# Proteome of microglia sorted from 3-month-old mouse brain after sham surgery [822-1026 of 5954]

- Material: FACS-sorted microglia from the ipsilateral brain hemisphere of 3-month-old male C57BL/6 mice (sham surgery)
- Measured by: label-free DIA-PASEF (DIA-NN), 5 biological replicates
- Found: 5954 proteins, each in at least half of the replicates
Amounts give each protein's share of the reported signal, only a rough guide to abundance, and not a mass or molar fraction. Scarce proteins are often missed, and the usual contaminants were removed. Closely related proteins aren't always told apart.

822. Itgb1, Integrin beta-1: 0.022%
823. Mat2b, Methionine adenosyltransferase 2 subunit beta: 0.022%
824. Actn4, Alpha-actinin-4: 0.022%
825. Vps29, Vacuolar protein sorting-associated protein 29: 0.022%
826. Ggct, Gamma-glutamylcyclotransferase: 0.022%
827. Tf, Serotransferrin: 0.022%
828. As3mt, Arsenite methyltransferase: 0.022%
829. Cuta, Protein CutA: 0.022%
830. Psme3, Proteasome activator complex subunit 3: 0.022%
831. Pdcd6, Programmed cell death protein 6: 0.022%
832. Mta2, Metastasis-associated protein MTA2: 0.022%
833. Pqbp1, Polyglutamine-binding protein 1: 0.022%
834. Drap1, Dr1-associated corepressor: 0.022%
835. Septin2, Septin-2: 0.022%
836. Aldh18a1, Delta-1-pyrroline-5-carboxylate synthase: 0.022%
837. Rad23a, UV excision repair protein RAD23 homolog A: 0.022%
838. Ndufb8, NADH dehydrogenase [ubiquinone] 1 beta subcomplex subunit 8, mitochondrial: 0.022%
839. Commd3, COMM domain-containing protein 3: 0.022%
840. Eci1, Enoyl-CoA delta isomerase 1, mitochondrial: 0.022%
841. Selenbp1, Methanethiol oxidase: 0.022%
842. Phyhd1, Phytanoyl-CoA dioxygenase domain-containing protein 1: 0.022%
843. Psmd2, 26S proteasome non-ATPase regulatory subunit 2: 0.022%
844. Spr, Sepiapterin reductase: 0.022%
845. Rpl14, Large ribosomal subunit protein eL14: 0.022%
846. Cyth4, Cytohesin-4: 0.022%
847. Eif3f, Eukaryotic translation initiation factor 3 subunit F: 0.022%
848. Vps26a, Vacuolar protein sorting-associated protein 26A: 0.022%
849. Ubqln1, Ubiquilin-1: 0.022%
850. Nars1, Asparagine--tRNA ligase, cytoplasmic: 0.021%
851. Ccar1, Cell division cycle and apoptosis regulator protein 1: 0.021%
852. Sec13, Protein SEC13 homolog: 0.021%
853. Prrc1, Protein PRRC1: 0.021%
854. Nptn, Neuroplastin: 0.021%
855. Sirpa, Tyrosine-protein phosphatase non-receptor type substrate 1: 0.021%
856. Capns1, Calpain small subunit 1: 0.021%
857. Nhp2, H/ACA ribonucleoprotein complex subunit 2: 0.021%
858. Fip1l1, Pre-mRNA 3'-end-processing factor FIP1: 0.021%
859. Rnf2, E3 ubiquitin-protein ligase RING2: 0.021%
860. Acadl, Long-chain specific acyl-CoA dehydrogenase, mitochondrial: 0.021%
861. Pitpna, Phosphatidylinositol transfer protein alpha isoform: 0.021%
862. Ptges3, Prostaglandin E synthase 3: 0.021%
863. Pag1, Phosphoprotein associated with glycosphingolipid-enriched microdomains 1: 0.021%
864. Tfg, TFG protein: 0.021%
865. Pa2g4, Proliferation-associated protein 2G4: 0.021%
866. Ndufb5, NADH dehydrogenase [ubiquinone] 1 beta subcomplex subunit 5, mitochondrial: 0.021%
867. Rpl13, Large ribosomal subunit protein eL13: 0.021%
868. Vps35, Vacuolar protein sorting-associated protein 35: 0.021%
869. Got1, Aspartate aminotransferase, cytoplasmic: 0.021%
870. Rab5b, Ras-related protein Rab-5B: 0.021%
871. Polr2e, DNA-directed RNA polymerases I, II, and III subunit RPABC1: 0.021%
872. Chchd3, MICOS complex subunit Mic19: 0.021%
873. Chd4, Chromodomain-helicase-DNA-binding protein 4: 0.021%
874. Sae1, SUMO-activating enzyme subunit 1: 0.021%
875. Flna, Filamin-A: 0.021%
876. Nap1l1, Nucleosome assembly protein 1-like 1: 0.021%
877. Oat, Ornithine aminotransferase, mitochondrial: 0.021%
878. Pik3r1, Phosphatidylinositol 3-kinase regulatory subunit alpha: 0.021%
879. Stmn1, Stathmin: 0.021%
880. Eif6, Eukaryotic translation initiation factor 6: 0.021%
881. Ndufs8, NADH dehydrogenase [ubiquinone] iron-sulfur protein 8, mitochondrial: 0.021%
882. Sh3kbp1, SH3 domain-containing kinase-binding protein 1: 0.021%
883. Gstm1, Glutathione S-transferase Mu 1: 0.021%
884. Anxa6, Annexin A6: 0.021%
885. Hadh, Hydroxyacyl-coenzyme A dehydrogenase, mitochondrial: 0.021%
886. Ubap2l, Ubiquitin-associated protein 2-like: 0.021%
887. Rtn3, Reticulon-3: 0.021%
888. Krt19, Keratin, type I cytoskeletal 19: 0.021%
889. Nup214, Nuclear pore complex protein Nup214: 0.021%
890. Ndufs6, NADH dehydrogenase [ubiquinone] iron-sulfur protein 6, mitochondrial: 0.021%
891. Selplg, P-selectin glycoprotein ligand 1: 0.021%
892. Aga, N(4)-(beta-N-acetylglucosaminyl)-L-asparaginase: 0.021%
893. Taf15, TAF15 RNA polymerase II, TATA box binding protein (TBP)-associated factor: 0.021%
894. Mydgf, Myeloid-derived growth factor: 0.02%
895. Glo1, Lactoylglutathione lyase: 0.02%
896. Ctsf, Cathepsin F: 0.02%
897. Cct5, T-complex protein 1 subunit epsilon: 0.02%
898. Il16, Pro-interleukin-16: 0.02%
899. Psmd13, 26S proteasome non-ATPase regulatory subunit 13: 0.02%
900. Lyn, Tyrosine-protein kinase Lyn: 0.02%
901. Vsir, V-type immunoglobulin domain-containing suppressor of T-cell activation: 0.02%
902. Naxe, NAD(P)H-hydrate epimerase: 0.02%
903. Pdap1, 28 kDa heat- and acid-stable phosphoprotein: 0.02%
904. Csnk2b, Casein kinase II subunit beta: 0.02%
905. Eml4, Echinoderm microtubule-associated protein-like 4: 0.02%
906. Parvg, Gamma-parvin: 0.02%
907. Sap18, Histone deacetylase complex subunit SAP18: 0.02%
908. Tnfaip8l2, Tumor necrosis factor alpha-induced protein 8-like protein 2: 0.02%
909. Lman1, Protein ERGIC-53: 0.02%
910. Phb2, Prohibitin-2: 0.02%
911. Ilf2, Interleukin enhancer-binding factor 2: 0.02%
912. Evl, Ena/VASP-like protein: 0.02%
913. Tmed4, Transmembrane emp24 domain-containing protein 4: 0.02%
914. Hsbp1, Heat shock factor-binding protein 1: 0.02%
915. Blvra, Biliverdin reductase A: 0.02%
916. Camk2d, Calcium/calmodulin-dependent protein kinase type II subunit delta: 0.02%
917. Uggt1, UDP-glucose:glycoprotein glucosyltransferase 1: 0.02%
918. Ncf1, Neutrophil cytosol factor 1: 0.02%
919. Cep170, Centrosomal protein of 170 kDa: 0.02%
920. Sparc, SPARC: 0.02%
921. Raver1, Ribonucleoprotein PTB-binding 1: 0.02%
922. Cct6a, T-complex protein 1 subunit zeta: 0.02%
923. Ybx1, Y-box-binding protein 1: 0.02%
924. Acot13, Acyl-coenzyme A thioesterase 13: 0.02%
925. Cfdp1, Craniofacial development protein 1: 0.02%
926. Myg1, MYG1 exonuclease: 0.02%
927. Pfdn2, Prefoldin subunit 2: 0.02%
928. Rps3a, Small ribosomal subunit protein eS1: 0.02%
929. Echs1, Enoyl-CoA hydratase, mitochondrial: 0.02%
930. Vps25, Vacuolar protein-sorting-associated protein 25: 0.02%
931. Pdcd5, Programmed cell death protein 5: 0.02%
932. Spi1, Transcription factor PU.1: 0.02%
933. Rala, Ras-related protein Ral-A: 0.019%
934. Atp2a2, Sarcoplasmic/endoplasmic reticulum calcium ATPase 2: 0.019%
935. Polr2c, DNA-directed RNA polymerase II subunit RPB3: 0.019%
936. Dis3, Exosome complex exonuclease RRP44: 0.019%
937. Morf4l1, Mortality factor 4-like protein 1: 0.019%
938. Fcgr1, High affinity immunoglobulin gamma Fc receptor I: 0.019%
939. Sirt2, NAD-dependent protein deacetylase sirtuin-2: 0.019%
940. Aco1, Cytoplasmic aconitate hydratase: 0.019%
941. Ptpa, Serine/threonine-protein phosphatase 2A activator: 0.019%
942. Ranbp2, E3 SUMO-protein ligase RanBP2: 0.019%
943. Psmd1, 26S proteasome non-ATPase regulatory subunit 1: 0.019%
944. Stoml2, Stomatin-like protein 2, mitochondrial: 0.019%
945. Rap1gds1, Rap1 GTPase-GDP dissociation stimulator 1: 0.019%
946. Arl8b, ADP-ribosylation factor-like protein 8B: 0.019%
947. Atp5mg, ATP synthase F(0) complex subunit g, mitochondrial: 0.019%
948. Fgd2, FYVE, RhoGEF and PH domain-containing protein 2: 0.019%
949. Septin8, Septin-8: 0.019%
950. Snw1, SNW domain-containing protein 1: 0.019%
951. Rpl30, Large ribosomal subunit protein eL30: 0.019%
952. Myo1c, Unconventional myosin-Ic: 0.019%
953. C1qb, Complement C1q subcomponent subunit B: 0.019%
954. Peak1, Inactive tyrosine-protein kinase PEAK1: 0.019%, detected in 4 of 5
955. Ppp1r12a, Protein phosphatase 1 regulatory subunit 12A: 0.019%
956. Ccar2, Cell cycle and apoptosis regulator protein 2: 0.019%
957. Snrpa, U1 small nuclear ribonucleoprotein A: 0.019%
958. G3bp1, Ras GTPase-activating protein-binding protein 1: 0.019%
959. Arcn1, Coatomer subunit delta: 0.019%
960. Pdcd6ip, Programmed cell death 6-interacting protein: 0.019%
961. Ppp2r1a, Serine/threonine-protein phosphatase 2A 65 kDa regulatory subunit A alpha isoform: 0.019%
962. Rap2c, Ras-related protein Rap-2c: 0.019%
963. Npc2, NPC intracellular cholesterol transporter 2: 0.019%
964. Rpl17, Large ribosomal subunit protein uL22: 0.019%
965. Gnao1, Guanine nucleotide-binding protein G(o) subunit alpha: 0.019%
966. Rps27, Small ribosomal subunit protein eS27: 0.019%
967. Rps2, Small ribosomal subunit protein uS5: 0.019%
968. Psmc1, 26S proteasome regulatory subunit 4: 0.019%
969. Otub1, Ubiquitin thioesterase OTUB1: 0.019%
970. Inpp5d, Phosphatidylinositol 3,4,5-trisphosphate 5-phosphatase 1: 0.019%
971. Gga1, ADP-ribosylation factor-binding protein GGA1: 0.019%
972. Sun2, SUN domain-containing protein 2: 0.019%
973. Suclg1, Succinate--CoA ligase [ADP/GDP-forming] subunit alpha, mitochondrial: 0.019%
974. Ptbp3, Polypyrimidine tract-binding protein 3: 0.019%
975. Arhgap25, Rho GTPase-activating protein 25: 0.019%
976. Dnm2, Dynamin-2: 0.019%
977. Gmfg, Glia maturation factor gamma: 0.019%
978. Rab35, Ras-related protein Rab-35: 0.018%
979. Psmc5, 26S proteasome regulatory subunit 8: 0.018%
980. Son, Protein SON: 0.018%
981. Atp1b2, Sodium/potassium-transporting ATPase subunit beta-2: 0.018%
982. Prpf6, Pre-mRNA-processing factor 6: 0.018%
983. Gamt, Guanidinoacetate N-methyltransferase: 0.018%, detected in 4 of 5
984. Dnaja2, DnaJ homolog subfamily A member 2: 0.018%
985. Rab8b, Ras-related protein Rab-8B: 0.018%
986. Ndufa10, NADH dehydrogenase [ubiquinone] 1 alpha subcomplex subunit 10, mitochondrial: 0.018%
987. Nudt3, Diphosphoinositol polyphosphate phosphohydrolase 1: 0.018%
988. Ptprc, Receptor-type tyrosine-protein phosphatase C: 0.018%
989. Eif3g, Eukaryotic translation initiation factor 3 subunit G: 0.018%
990. Atp6v1b2, V-type proton ATPase subunit B, brain isoform: 0.018%
991. Jup, Junction plakoglobin: 0.018%
992. Mapk14, Mitogen-activated protein kinase 14: 0.018%
993. Glrx, Glutaredoxin-1: 0.018%
994. Parp1, Poly [ADP-ribose] polymerase 1: 0.018%
995. Dock5, Dedicator of cytokinesis protein 5: 0.018%
996. Snrnp70, U1 small nuclear ribonucleoprotein 70 kDa: 0.018%
997. Itgav, Integrin alpha-V: 0.018%
998. Nucks1, Nuclear ubiquitous casein and cyclin-dependent kinase substrate 1: 0.018%
999. Swi5, DNA repair protein SWI5 homolog: 0.018%
1000. Ccdc47, PAT complex subunit CCDC47: 0.018%
1001. Tlk1, Serine/threonine-protein kinase tousled-like 1: 0.018%
1002. Lta4h, Leukotriene A-4 hydrolase: 0.018%
1003. Ndufs7, NADH dehydrogenase [ubiquinone] iron-sulfur protein 7, mitochondrial: 0.018%
1004. Cggbp1, CGG triplet repeat-binding protein 1: 0.018%
1005. Ppp1r7, Protein phosphatase 1 regulatory subunit 7: 0.018%
1006. Fkbp3, Peptidyl-prolyl cis-trans isomerase FKBP3: 0.018%
1007. Prkar1a, cAMP-dependent protein kinase type I-alpha regulatory subunit: 0.018%
1008. Psmb9, Proteasome subunit beta type-9: 0.018%
1009. Septin7, Septin-7: 0.018%
1010. Rexo2, Oligoribonuclease, mitochondrial: 0.018%
1011. Gpd1l, Glycerol-3-phosphate dehydrogenase 1-like protein: 0.018%
1012. Cnpy4, Protein canopy homolog 4: 0.018%, detected in 4 of 5
1013. Nop56, Nucleolar protein 56: 0.018%
1014. Polr2l, DNA-directed RNA polymerases I, II, and III subunit RPABC5: 0.018%
1015. Timm13, Mitochondrial import inner membrane translocase subunit Tim13: 0.018%
1016. Rab31, Ras-related protein Rab-31: 0.018%
1017. Tpt1, Translationally-controlled tumor protein: 0.018%
1018. Thoc1, THO complex subunit 1: 0.018%
1019. Srrm1, Serine/arginine repetitive matrix protein 1: 0.018%
1020. Ddb1, DNA damage-binding protein 1: 0.018%
1021. Champ1, Chromosome alignment-maintaining phosphoprotein 1: 0.018%
1022. Ap2b1, AP-2 complex subunit beta: 0.018%
1023. Clns1a, Methylosome subunit pICln: 0.018%
1024. Slc1a2, Excitatory amino acid transporter 2: 0.018%
1025. Rpl35a, Large ribosomal subunit protein eL33: 0.018%
1026. Rbm17, Splicing factor 45: 0.018%